Title: C4B63_42g270, Putative retrotransposon hot spot (RHS) protein in Trypanosoma cruzi

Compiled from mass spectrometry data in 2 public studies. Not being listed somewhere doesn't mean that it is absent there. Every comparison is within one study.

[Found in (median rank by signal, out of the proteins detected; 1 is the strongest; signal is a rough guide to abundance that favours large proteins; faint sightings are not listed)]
trypomastigotes — #880 of 2300 (1 study)
cultured cells (Trypanosoma cruzi with Rattus norvegicus) — #2000 of 3100 (1 study)

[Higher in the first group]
Trypanosoma cruzi Sylvio X10 metacyclic trypomastigotes purified from culture vs Trypanosoma cruzi Sylvio X10 epimastigotes from axenic culture | metacyclic trypomastigotes vs epimastigotes | 2.1x (n=4)
Trypanosoma cruzi Sylvio X10 amastigotes purified from infected H9-C2 cardiomyocyte cultures vs Trypanosoma cruzi Sylvio X10 epimastigotes from axenic culture | amastigotes vs epimastigotes | 4.7x (n=4)
Trypanosoma cruzi Sylvio X10 cell culture-derived trypomastigotes from infected H9-C2 cardiomyocyte cultures vs Trypanosoma cruzi Sylvio X10 epimastigotes from axenic culture | cell-derived trypomastigotes vs epimastigotes | 1.6x (n=4)